# CHLRE_16g695100v5, Acyl-CoA oxidase in Chlamydomonas reinhardtii

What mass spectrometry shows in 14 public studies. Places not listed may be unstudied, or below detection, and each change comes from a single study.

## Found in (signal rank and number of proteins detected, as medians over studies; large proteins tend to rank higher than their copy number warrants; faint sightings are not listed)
- cultured cells | no. 830 of 2800 (14 studies, middle half 700 to 970)

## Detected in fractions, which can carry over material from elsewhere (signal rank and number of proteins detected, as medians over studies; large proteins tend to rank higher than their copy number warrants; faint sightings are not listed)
- cultured cells, mitochondria | no. 120 of 600 (1 study)

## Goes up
- very low CO2 (24 h) vs high CO2, in wild type, in Chlamydomonas reinhardtii CC-4349 cells grown photoautotrophically: 1.9× (n=6)